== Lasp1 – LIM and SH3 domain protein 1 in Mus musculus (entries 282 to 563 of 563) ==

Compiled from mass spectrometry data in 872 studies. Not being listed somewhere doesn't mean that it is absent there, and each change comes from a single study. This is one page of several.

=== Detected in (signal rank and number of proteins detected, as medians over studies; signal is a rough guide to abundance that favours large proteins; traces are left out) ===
hematopoietic progenitor cells | rank 1400 of 6600 (1 study)
Th17 cells | rank 1200 of 4600 (2 studies, 1100 to 1300)
Neuro-2a cells | rank 1300 of 5200 (4 studies, 1000 to 1600)
hippocampal CA pyramidal cell layer | rank 1100 of 3800 (1 study)
back skin | rank 1100 of 3600 (1 study)
morula | rank 1200 of 4300 (2 studies, 580 to 1800)
B16 cells | rank 1400 of 5600 (1 study)
urine | rank 820 of 2000 (1 study)
ventral mesencephalon | rank 700 of 1500 (1 study)
hepatocellular carcinoma tumor | rank 610 of 1100 (1 study)
muscle satellite cells | rank 950 of 2700 (1 study)
cortical thymic epithelial cells | rank 1000 of 2900 (1 study)
cortical cultures | rank 980 of 2700 (2 studies, 580 to 1400)
intestinal crypts | rank 1200 of 3800 (2 studies, 1000 to 1300)
suprachiasmatic nucleus | rank 760 of 1500 (1 study)
heart left ventricle | rank 1300 of 4600 (4 studies, 860 to 3200)
spermatogonia | rank 1500 of 5900 (2 studies, 1300 to 1800)
head | rank 1500 of 5800 (1 study)
superior mesenteric artery | rank 990 of 2400 (1 study)
bone marrow pro/pre-B cells | rank 1300 of 4200 (1 study)
dorsal root ganglion macrophages | rank 880 of 1900 (1 study)
blood plasma | rank 1000 of 2400 (1 study)
forebrain excitatory neurons | rank 1400 of 4700 (1 study)
reticulocytes | rank 1000 of 2500 (1 study)
caudate putamen | rank 810 of 1500 (1 study)
skeletal muscle | rank 1300 of 3600 (11 studies, middle half 860 to 1600)
extensor digitorum longus muscle | rank 1200 of 3400 (2 studies, 1100 to 1400)
cancer-associated fibroblasts | rank 1600 of 5500 (1 study)
mixed forebrain culture | rank 1300 of 3300 (1 study)
Hoxb8 progenitor cells | rank 1600 of 4800 (1 study)
peritoneal mast cells | rank 1600 of 4700 (1 study)
Ba/F3 cells | rank 1700 of 5300 (2 studies, 1300 to 2100)
flexor digitorum brevis muscle | rank 940 of 1700 (1 study)
cortical cultures (Mus musculus with Human alphaherpesvirus 1) | rank 1500 of 4100 (1 study)
lacrimal gland | rank 920 of 1500 (1 study)
lens fiber cells | rank 1200 of 2300 (1 study)
gastrocnemius muscle | rank 1500 of 3800 (4 studies, 1200 to 1900)
cerebrospinal fluid | rank 1100 of 2000 (2 studies, 1100 to 1200)
kidney (Mus musculus with Mouse kidney parvovirus) | rank 1200 of 2100 (1 study)
pancreatic ductal adenocarcinoma xenograft (Homo sapiens with Mus musculus) | rank 1400 of 2800 (1 study)
quadriceps muscle | rank 1500 of 3100 (3 studies, 1400 to 1700)
cardiomyocytes | rank 2100 of 5800 (2 studies, 2000 to 2100)
N9 microglia | rank 2200 of 6300 (1 study)
sperm | rank 1900 of 4600 (2 studies, 1700 to 2100)
oocytes | rank 1800 of 3900 (2 studies, 710 to 2800)
liver-recruited macrophages | rank 1900 of 4600 (1 study)
TtT/GF cells | rank 1300 of 2000 (1 study)
hippocampal slice culture | rank 1200 of 1800 (1 study)
Y1 cells | rank 1900 of 3400 (1 study)
retinal progenitor cells | rank 2300 of 4700 (1 study)
heart infarct border zone | rank 2000 of 2900 (1 study)
mini-oocytes | rank 2900 of 6000 (1 study)
round spermatids | rank 3700 of 6100 (2 studies, 2900 to 4500)
spermatocytes | rank 4100 of 7000 (1 study)
hippocampal graft (Homo sapiens with Mus musculus) | rank 4600 of 7600 (1 study)

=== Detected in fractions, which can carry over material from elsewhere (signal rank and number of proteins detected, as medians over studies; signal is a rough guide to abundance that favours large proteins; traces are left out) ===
RAW264.7 cells, phagosomes | rank 27 of 2800 (1 study)
bone marrow-derived macrophages, phagosomes | rank 29 of 2100 (1 study)
iKras PDAC cells, OOPS organic phase | rank 71 of 2600 (1 study)
fibroblasts, culture medium | rank 72 of 1900 (2 studies, 71 to 72)
bone marrow neutrophils, neutrophil extracellular traps | rank 130 of 4600 (1 study)
liver, extracellular matrix | rank 110 of 2800 (1 study)
brain microvessels, microvascular fragments | rank 210 of 9100 (1 study)
blood plasma, extracellular vesicles | rank 93 of 1500 (1 study)
bone marrow neutrophils, neutrophil extracellular traps (Mus musculus with SFTS virus) | rank 160 of 4200 (1 study)
bone marrow, cytoplasm | rank 230 of 7300 (1 study)
C2C12 cells, cytoplasm | rank 240 of 6900 (1 study)
bone marrow-derived macrophages, culture medium | rank 110 of 1200 (1 study)
small intestinal epithelial cells, cytosol | rank 220 of 4900 (1 study)
gonadal white adipocytes, culture medium | rank 270 of 6900 (1 study)
hepatocytes, culture medium | rank 120 of 1400 (1 study)
astrocytes, culture medium | rank 200 of 3400 (1 study)
iKras PDAC cells, RNA-bound proteins (OOPS interface) | rank 160 of 2200 (1 study)
cortical neuron neurites, neurites | rank 250 of 4500 (1 study)
cytotoxic T cells, culture medium | rank 120 of 1000 (1 study)
MH-S cells, extracellular vesicles | rank 250 of 4300 (1 study)
E0771 LM2 cells, plasma membrane | rank 220 of 3300 (1 study)
brain and spinal cord, myelin | rank 270 of 4400 (1 study)
T-cell blasts, T-cell immunological synaptosomes | rank 240 of 3300 (1 study)
kidney, nuclear extract | rank 360 of 7200 (1 study)
8661 pancreatic cancer cells, culture medium | rank 220 of 2600 (1 study)
stem cells, chromatin | rank 290 of 4300 (1 study)
9091 pancreatic cancer cells, culture medium | rank 240 of 2700 (1 study)
lung, nuclear extract | rank 400 of 7400 (1 study)
dermal fibroblasts, culture medium | rank 160 of 1100 (2 studies, 130 to 190)
pancreatic cancer cells, culture medium | rank 270 of 2800 (1 study)
cerebellum, synaptic membranes | rank 290 of 3000 (1 study)
cortical neuron soma, soma | rank 400 of 5800 (1 study)
cerebral cortex, cytosol | rank 520 of 8200 (1 study)
MIN6 cells, culture medium | rank 200 of 1100 (1 study)
hepatic stellate cells, cytosol | rank 350 of 3100 (1 study)
mesothelial cells, cytosol | rank 420 of 4200 (1 study)
hippocampus, synaptic membranes | rank 360 of 2900 (1 study)
liver, nuclear extract | rank 540 of 6500 (1 study)
brain endothelial cells, culture medium | rank 300 of 2000 (1 study)
brain, peptide fraction (molecular weight cut-off filtrate) | rank 170 of 630 (1 study)
brain, mitochondria | rank 390 of 3100 (1 study)
bone marrow-derived dendritic cells, phagosomes | rank 350 of 2300 (1 study)
prefrontal cortex, synaptic membranes | rank 410 of 3100 (1 study)
cancer-associated fibroblasts, culture medium | rank 450 of 3400 (1 study)
3T3-J2 fibroblasts, culture medium | rank 260 of 1100 (1 study)
hippocampus, cytosol | rank 690 of 7800 (1 study)
epiblast stem cells, chromatin | rank 500 of 4000 (1 study)
embryonic stem cells, nucleus | rank 660 of 6700 (1 study)
dental epithelium, nucleus | rank 360 of 2000 (1 study)
bone marrow, membranes | rank 740 of 8500 (1 study)
striatum, synaptosomes | rank 720 of 7800 (1 study)
cortical cultures, culture medium (Mus musculus with Human alphaherpesvirus 1) | rank 410 of 2600 (1 study)
primary hepatocytes, culture medium | rank 440 of 2900 (1 study)
striatum synaptosomes, synaptosomes | rank 420 of 2500 (1 study)
liver, post-nuclear supernatant | rank 520 of 3800 (1 study)
embryonic fibroblasts, membranes | rank 520 of 3700 (1 study)
hippocampus, soluble fraction | rank 330 of 1500 (1 study)
embryonic stem cells, cytosol | rank 500 of 3300 (1 study)
lung, soluble fraction | rank 390 of 1900 (1 study)
cerebral cortex, synaptosomes | rank 710 of 6400 (2 studies)
synaptosomes | rank 430 of 2300 (2 studies, 410 to 450)
brain, synaptosomes | rank 400 of 1800 (1 study)
dermal microvascular endothelial cells, extracellular vesicles | rank 550 of 3300 (1 study)
cytotoxic T cells, extracellular vesicles | rank 370 of 1500 (1 study)
small intestinal epithelial cells, membranes | rank 760 of 6400 (1 study)
4T1 cells, extracellular vesicles | rank 320 of 1100 (1 study)
cerebral cortex, synaptoneurosomes | rank 720 of 5500 (2 studies, 360 to 1100)
cerebral cortex, synaptic fraction | rank 410 of 1700 (1 study)
brown adipose tissue, mitochondria | rank 670 of 4300 (1 study)
inferior colliculus, synaptosome-enriched P2 fraction | rank 720 of 4700 (1 study)
T-cell blasts, exosomes | rank 590 of 3100 (1 study)
cortical cultures, culture medium | rank 520 of 2500 (1 study)
liver, cytoplasm | rank 860 of 6600 (1 study)
hippocampus, FACS-sorted mossy fiber synaptosomes | rank 530 of 2400 (1 study)
lung, insoluble fraction | rank 490 of 2000 (1 study)
embryonic stem cells, nuclear extract | rank 600 of 2700 (1 study)
GT1-7 cells, mitochondria | rank 680 of 3400 (1 study)
striatum, synaptic membranes | rank 640 of 3000 (1 study)
embryonic fibroblasts, cytoplasm | rank 540 of 2000 (1 study)
hippocampus, synaptosomes | rank 750 of 3900 (6 studies, 440 to 1000)
early differentiated embryonic stem cells, chromatin | rank 780 of 4200 (1 study)
heart, decellularized extracellular matrix | rank 620 of 2600 (1 study)
reprogrammed hepatocytes, culture medium | rank 500 of 1700 (1 study)
brain, synaptic vesicles | rank 690 of 3100 (1 study)
frontal cortex, synaptosomes | rank 690 of 3000 (1 study)
retina photoreceptor segments, photoreceptor segments | rank 760 of 3000 (1 study)
GT1-7 cells, light organelle pellet | rank 850 of 3500 (1 study)
primary myoblasts, cytoplasm | rank 910 of 3800 (1 study)
retina outer nuclear layer, outer nuclear layer | rank 830 of 3200 (1 study)
embryonic stem cells, chromatin | rank 900 of 3400 (4 studies, 300 to 1000)
brain, synaptoneurosomes | rank 1200 of 4300 (1 study)
brain endothelial cells, extracellular vesicles | rank 1300 of 4900 (1 study)
C2C12 cells, nucleus | rank 1600 of 5800 (1 study)
mesothelial cells, membranes | rank 1600 of 6000 (1 study)

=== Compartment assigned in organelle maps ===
actin cytoskeleton | kidney, liver, tibialis anterior muscle
cytosol | RAW264.7 cells

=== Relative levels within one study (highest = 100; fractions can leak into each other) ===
right ventricle 100, left ventricle 77, left atrium 50, right atrium 47
mesangial cells 100, podocytes 56, glomerular endothelial cells 29
spleen 100, cerebellum 78, telencephalon 70, lung 65, down to heart 31
spleen 100, lung 73, thymus 57
blastocyst 100, morula 50, 8-cell embryo 16, late 2-cell embryo 10, down to MII oocytes 7
cultured microglia 100, microglia 50, BV-2 cells 22
kidney 100, liver 99, brain 80, subcutaneous white adipose tissue 65, down to bone marrow 24
sciatic nerve 100, dorsal spinal cord 92, paw skin 56, dorsal root ganglion 44
fractions of neural stem cells: cytosol 100, whole 33, nucleus 6
fractions of 4T1 cells: blebbisomes 100, large extracellular vesicles 95, small extracellular vesicles 55, 2800 g pellet 53, down to motile vesicles 29

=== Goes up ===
8-cell embryo vs 4-cell embryo, in mouse oocytes and preimplantation embryos: 1.7× (n=3)
smooth muscle Srf knockout vs Cre-negative control, in whole aorta of Srf-floxed mice treated with tamoxifen: 1.8× (n=6)
rapamycin vs no rapamycin, both with anti-IgM + anti-CD40 + IL-4, in primary B cells from mouse lymph nodes, activated in culture: 1.6× (n=3)
blastocyst vs full-grown oocyte, in blastocysts from C57BL/6J female x PWK/PhJ male mice, cultured in vitro from 8-cell embryos vs full-grown oocytes of C57BL/6J female mice: 12× (n=2)
Compound 27 Elovl1 inhibitor (7 days) vs vehicle, in membrane fraction of bone marrow cells from INR leukemic mice co-cultured with bone marrow endothelial cells: 2.4× (n=3)
high-fat diet vs normal chow diet, in interscapular brown adipose tissue of mice: 1.6× (n=4)
sorafenib vs DMSO, in C2C12 mouse myotubes: 2.2× (n=3)
2iL to serum/LIF for 1 day vs 2iL, in mouse E14Tg2a embryonic stem cells: 1.6× (n=3)
Taz knockout vs wild type, both on regular chow, in heart of mice fed regular chow or nicotinamide riboside chow: 1.5× (n=6)
day 4 neutrophils vs day 0 progenitors, control cells, in neutrophils differentiated from mouse Hoxb8 cells for 4 days vs mouse Hoxb8 cell-derived progenitors, before differentiation: 5.7× (n=3)
Pam3CSK4 (100 ng/mL, 6 h) vs untreated, in immortalized bone-marrow-derived macrophages from mice: 1.5× (n=3)
transfected Kdo2-lipid A (1 ng/mL, 24 h) vs untreated, in immortalized bone-marrow-derived macrophages from mice: 1.6× (n=3)
differentiated enterocyte-like state (Wnt inhibition with IWP-2) vs crypt-like state (Wnt stimulation with CHIR99021), in mini-gut organoids grown from mouse Lgr5+ intestinal stem cells in Matrigel: 1.6× (n=3)
differentiated (Wnt inhibition, IWP-2) vs crypt-like (Wnt stimulation, CHIR99021), in mini-gut organoids grown in Matrigel from mouse Lgr5+ intestinal stem cells: 1.6× (n=3)
unilateral ureteral obstruction vs sham operation, in kidney of adult mice: 1.7× (n=5)
Apc/Smad4 intestinal cancer cachexia vs wild-type littermates, males, in liver of C57BL/6N-background mice: 1.4× (n=2)
hepatocyte Tsc1 knockout with RagA GTP vs wild type, in livers of adult female mice after 24 h fasting: 2× (n=4)
hepatocyte-specific Atg7 knockout vs control, in cytoplasmic fraction of livers from 3-month-old C57BL/6 mice: 2.6×
hepatocyte Atg7 knockout with p62 S351A vs control, in cytoplasmic fraction of livers from 3-month-old C57BL/6 mice: 2×
hepatocyte Atg7 knockout with p62 T352A vs control, in cytoplasmic fraction of livers from 3-month-old C57BL/6 mice: 2.7×
IL-4 vs untreated, in cultured primary mouse mast cells: 1.6× (n=4)
IgE and IL-33 vs untreated, in cultured primary mouse mast cells: 2.8× (n=4)
IL-4 and IL-33 vs untreated, in cultured primary mouse mast cells: 2.9× (n=4)
IgE, IL-4 and IL-33 vs untreated, in cultured primary mouse mast cells: 2.8× (n=4)
lean-mouse adipocyte EVs (ultracentrifugation) vs vehicle, in SILAC heavy-labelled mouse MIN6 insulinoma cells: 1.5× (n=4)
monocytic MDSC vs TAM, in purified monocytic myeloid-derived suppressor cells differentiated ex vivo from bone marrow of C57BL/6 mice vs ex vivo differentiated bone marrow-derived myeloid cells of C57BL/6 mice cultured in B16F0-MCSF conditioned medium: 1.9× (n=3)
morula vs 8-cell embryo, in mouse oocytes and preimplantation embryos: 2.9× (n=3)
postnatal day 10 vs day 5, in oocytes isolated from mouse ovaries: 2.1× (n=6)
IFN-γ and LPS (24 h) vs untreated, in mouse RAW264.7 macrophage cell line: 2× (n=3, technical repeats)
Pkp2 conditional knockout vs control, in right ventricle of mice: 1.5× (n=5)
chronic hypoxia vs standard chow diet (normoxia), in right ventricle of adult mice: 1.6× (n=4)
round spermatids vs late diplotene spermatocytes, in sorted male germ cells from mouse testis: 4.5× (n=3)
4 weeks vs 1 week of age, in spleen of C57BL/6J mice: 1.9× (n=10)
smooth muscle-specific LRP1 knockout vs wild type, in superior mesenteric artery of 14-week-old mice: 3.7× (n=4)

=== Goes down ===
LPS + IL-4 stimulation vs naive, in primary B cells from mouse lymph nodes, activated in culture: 3.1× (n=3)
activated vs naive, in primary B cells from mouse lymph nodes: 1.6× (n=3)
LPS and IL-4 (24 h) vs naive, in CD19+ B cells sorted from lymph nodes of adult C57BL/6 mice: 2.3× (n=3)
TLR9 ligand added vs none, in wild-type B cells stimulated with anti-IgM and anti-CD40, in splenic CD23+ B cells from mice, purified and stimulated in vitro: 2.2× (n=4)
TLR9 ligand added vs none, in Rock1 knockout B cells stimulated with anti-IgM and anti-CD40, in splenic CD23+ B cells from mice, purified and stimulated in vitro: 2.2× (n=4)
anti-CD40 + IL-4 (40 h) vs naive, in B cells purified from lymph nodes of adult C57BL/6 mice: 2.6× (n=3)
anti-IgM (40 h) vs naive, in B cells purified from lymph nodes of adult C57BL/6 mice: 2.4× (n=3)
anti-IgM + anti-CD40 (40 h) vs naive, in B cells purified from lymph nodes of adult C57BL/6 mice: 4× (n=3)
anti-IgM + anti-CD40 + IL-4 (40 h) vs naive, in B cells purified from lymph nodes of adult C57BL/6 mice: 2.4× (n=3)
anti-IgM + IL-4 (40 h) vs naive, in B cells purified from lymph nodes of adult C57BL/6 mice: 2× (n=3)
methyl beta-cyclodextrin (6 h) vs vehicle, in membrane fraction of bone marrow cells from INR leukemic mice cultured ex vivo: 1.6× (n=3)
AICAR (0.5 mM, 6 h) vs untreated, in conditioned serum-free medium of differentiated C2C12 myotubes: 1.8× (n=5)
CD3/CD28 activation for 24 h vs non-stimulated, empty vector, in primary CD4+ T cells from mice transduced with an empty vector: 1.8× (n=4)
CD3/CD28 activation for 48 h vs non-stimulated, empty vector, in primary CD4+ T cells from mice transduced with an empty vector: 2.2× (n=4)
CpG ODN 1668 vs vehicle control, in CD8+ T cells from mouse spleen expanded ex vivo: 2.1× (n=5)
CD3/CD28 stimulation for 48 h vs not stimulated, Foxk1 knockout, in CD8+ T cells from wild-type mice: 3.3× (n=4)
wild-type C. rodentium-attached cells (6 dpi) vs uninfected, in EpCAM+ colonic epithelial cells sorted from distal colon of C57BL/6 mice: 2.9× (n=3)
CRM12 C. rodentium-attached cells (6 dpi) vs uninfected, in EpCAM+ colonic epithelial cells sorted from distal colon of C57BL/6 mice: 2.7× (n=3)
CYLD-deficient vs wild-type, day 4 of reprogramming, in mouse embryonic fibroblasts and early iPSC colonies during reprogramming with Yamanaka factors: 1.6× (n=3)
48 h of epiblast-like cell induction vs untreated, in mouse embryonic stem cells (E14TG2a) differentiated towards epiblast-like cells: 1.5× (n=4)
72 h of epiblast-like cell induction vs untreated, in mouse embryonic stem cells (E14TG2a) differentiated towards epiblast-like cells: 1.9× (n=4)
hypoxia (2% O2, 48 h) vs normoxia (20% O2), in mouse E14 embryonic stem cells cultured without feeders: 1.5× (n=2)
mTOR inhibitor (48 h) vs untreated, in mouse E14 embryonic stem cells: 1.5× (n=3)
48 h vs 0 h, in mouse embryonic stem cell-derived gastruloids: 1.7× (n=3)
72 h vs 0 h, in mouse embryonic stem cell-derived gastruloids: 2.3× (n=3)
96 h vs 0 h, in mouse embryonic stem cell-derived gastruloids: 2.7× (n=3)
120 h vs 0 h, in mouse embryonic stem cell-derived gastruloids: 2.4× (n=3)
LPS (24 h) vs untreated, in MARCKS knockout cells, in immortalized mouse macrophages with CRISPR MARCKS knockout: 1.7× (n=3)
4 weeks vs 1 week of age, in kidney of C57BL/6J mice: 1.8× (n=10)
DEN-induced tumor vs saline-treated liver, in mitochondria isolated from liver of adult C3H/HeJ mice: 1.9× (n=8)
DEN-induced tumor vs nontumor tissue of DEN-treated mice, in mitochondria isolated from liver of adult C3H/HeJ mice: 1.8× (n=9)
MYC-driven hepatocellular carcinoma (MYC on) vs normal liver (MYC off), in liver of LAP-tTA/tetO-MYC mice: 2.1× (n=9)
IMT vs vehicle, both on a chow diet, in ultrapure mitochondria isolated from liver of adult male C57BL/6N mice on a chow diet: 1.6× (n=3)
p62 T352A knock-in vs p62 wild type, both with hepatocyte Atg7 knockout, in cytoplasmic fraction of livers from 3-month-old C57BL/6 mice: 1.7×
lorlatinib vs DMSO, in mouse lung tumor-derived cells expressing Eml4-Alk variant 1: 1.6× (n=4)
24 h activation with anti-CD3/CD28 vs resting, young mice, in naive CD4+ T cells purified from spleens of mice: 2.5× (n=3)
24 h 2D culture of primary hepatocytes vs whole liver, in primary hepatocytes isolated from liver of adult male C57BL/6NTac mice and 2D-cultured vs liver of adult male C57BL/6NTac mice: 2.1× (n=8)
activated (CD11a-positive) vs control (CD11a-negative) CD4+ T cells, in wild-type mice, in flow-sorted splenic CD4+ T cells from Plasmodium chabaudi-infected mice at day 6 of infection: 1.6× (n=3)
activated (CD11a-positive) vs control (CD11a-negative) CD4+ T cells, in P2rx7 knockout mice, in flow-sorted splenic CD4+ T cells from Plasmodium chabaudi-infected mice at day 6 of infection: 2.3× (n=3)
pathogenic Th2 (TSLP + anti-GITR) vs classical Th2 polarisation, in HDAC1 knockout cells, in in vitro polarised CD4+ T cells from spleen and lymph nodes of mice: 1.3× (n=4)

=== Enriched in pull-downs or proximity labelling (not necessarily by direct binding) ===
anti-GR pull-down vs IgG pull-down, in wild-type cells, in anti-GR ChIP pull-downs from mouse embryonic fibroblasts: 3.2× (n=3)
DPPA3-FLAG anti-FLAG pull-down vs control IgG, in anti-FLAG pull-downs from formaldehyde-crosslinked doxycycline-inducible Dppa3-FLAG mouse embryonic stem cells: 2× (n=3)
wild-type Morc3-3xFLAG rescue pull-down vs untagged control pull-down, in anti-FLAG pull-downs from crosslinked chromatin of mouse embryonic stem cells: 5× (n=3)
TRF2 ChIP vs IgG ChIP, in ChIP pull-downs of crosslinked chromatin from mouse R1E embryonic stem cells: 2.5× (n=4)
BIN1 isoform 1-TurboID vs cytosolic TurboID proximity labeling, in streptavidin pull-downs of TurboID-biotinylated proteins from hippocampus-cortex of adult C57BL/6J mice expressing TurboID in neurons after 5 days of biotin in drinking water: 2.1× (n=9)
BirA*-LPP proximity labelling vs BirA* alone, in streptavidin pull-downs of biotinylated proteins from mouse im-PSC-C2 pancreatic fibroblasts: quantified only in LPP bait (n=3)
APEX2 labeling vs APEX2-negative control, in streptavidin pull-downs from medial forebrain bundle of adult mice with APEX2 expressed in dopaminergic neurons: 2.4× (n=4)
PSD-targeted TurboID vs no TurboID, in streptavidin pull-downs from somatosensory cortex of Tlx3-Cre mice (layer 5 IT neurons): 2.1× (n=2)
PSD-targeted TurboID vs no TurboID, in streptavidin pull-downs from somatosensory cortex of Sim1-Cre mice (layer 5 PT neurons): 2.2× (n=2)
APEX2 labeling vs APEX2-negative control, in streptavidin pull-downs from striatum of adult mice with APEX2 expressed in dopaminergic neurons: 10× (n=4)

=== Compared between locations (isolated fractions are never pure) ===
MoVes vs small EVs, in extracellular vesicles from mouse 4T1 breast cancer cells: 1.7× lower (n=3)
MoVes vs large EVs, in extracellular vesicles from mouse 4T1 breast cancer cells: 3.8× lower (n=3)
brain capillary fraction vs whole brain lysate, in Mus musculus: 2.4× lower (n=4)
isolated brain endothelial cells vs full brain tissue, in Mus musculus: 3.1× higher (n=4)
GFP-positive interneurons vs GFP-negative cells, both from sham mice, in Mus musculus: 1.7× lower (n=6)
GFP-positive interneurons vs GFP-negative cells, both sham, in Mus musculus: 1.6× lower (n=6)
distal vs proximal colon epithelium, in Mus musculus: 2× lower (n=4)
dorsal spinal cord vs dorsal root ganglia, in Mus musculus: 2.1× higher (n=6)
BFP-positive vs reporter-negative cells, in FACS-sorted cells from mouse embryonic stem cell-derived gastruloids: 2.1× higher (n=3)
hippocampus vs cerebral cortex, in Mus musculus: 1.5× lower (n=16)
kidney vs brain, in Mus musculus: 1.3× lower (n=2)
kidney vs liver, ZT4, in Mus musculus nuclear extract: 1.5× higher (n=3)
lobule layer 8 vs lobule layer 1, in hepatocytes sorted by CD73 and E-cadherin from mouse liver: 1.6× higher (n=5)
liver vs brain, in Mus musculus: 1.3× lower (n=2)
liver vs brain, in Mus musculus: 1.4× lower (n=2)
lung vs kidney, in Mus musculus: quantified only in lung (n=3)
lung vs liver, in Mus musculus membranes: 1.7× lower (n=3)
mesangial cells vs endothelial cells, in Mus musculus: 3.5× higher (n=5)
nucleus vs whole cell input, in mouse neural stem cells: 5.5× lower (n=4)
nucleus vs cytosol, in mouse neural stem cells: 17× lower (n=4)
podocytes vs endothelial cells, in Mus musculus: 1.9× higher (n=5)
preCFU-E vs preMegE, both wild type, in Mus musculus: 2.1× lower (n=3)
right atrium vs right ventricle, in heart tissue of mice: 2.1× lower (n=3)
TIS vs parental cell lysate, in Mus musculus T-cell blasts: 10× higher (n=3)
exosomes vs parental cell lysate, in Mus musculus T-cell blasts: 4.2× higher (n=3)
TIS vs parental cell lysate, in Mus musculus T-cell blasts: 11× higher (n=3)
thymus vs spleen, in Mus musculus: 2× lower (n=3)

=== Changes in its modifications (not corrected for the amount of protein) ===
S61 phosphorylation (Q61792): high KCl (56 mM, 5 min) vs low KCl (5.6 mM, 5 min), in cultured hippocampal neurons from mouse embryos (DIV21): 1.6× higher (n=4)
T104 phosphorylation (Q61792): HBSS starvation (1 h) vs fed DMEM, in ULK1-re-expressing cells, in ULK1/ULK2 double knockout mouse embryonic fibroblasts: 3× lower (n=5)
T104 phosphorylation (Q61792): etoposide (0.5 µM, 4 h) vs untreated, in mouse embryonic stem cells grown in SILAC medium: 4.3× lower (n=2)
T104 phosphorylation (Q61792): day 3 vs day 1 after plating, wild-type Erk1, in mouse NIH3T3 cell clones stably expressing human Erk1: 5.2× lower (n=3)
T104 phosphorylation (Q61792): day 3 vs day 1 after plating, Erk1 R84S, in mouse NIH3T3 cell clones stably expressing human Erk1: 17× lower (n=3)
T63 phosphorylation (Q61792): HBSS starvation (1 h) vs fed DMEM, in ULK1-re-expressing cells, in ULK1/ULK2 double knockout mouse embryonic fibroblasts: 5.5× lower (n=5)
T68 phosphorylation (Q61792): etoposide (0.5 µM, 4 h) vs untreated, in mouse embryonic stem cells grown in SILAC medium: 3.4× lower (n=2)
Y122 phosphotyrosine (Q61792): Fgfr2 lacking exon 18 vs full-length Fgfr2, in mouse NMuMG mammary epithelial cells stably expressing the indicated construct: 2.5× lower (n=3)
Y57 phosphorylation (Q61792): full-length Fgfr2 overexpression vs GFP, in mouse NMuMG mammary epithelial cells stably expressing the indicated construct: quantified only in Fgfr2-FL (n=4)
Y57 phosphotyrosine (Q61792): Fgfr2 lacking exon 18 vs full-length Fgfr2, in mouse NMuMG mammary epithelial cells stably expressing the indicated construct: 2.2× lower (n=3)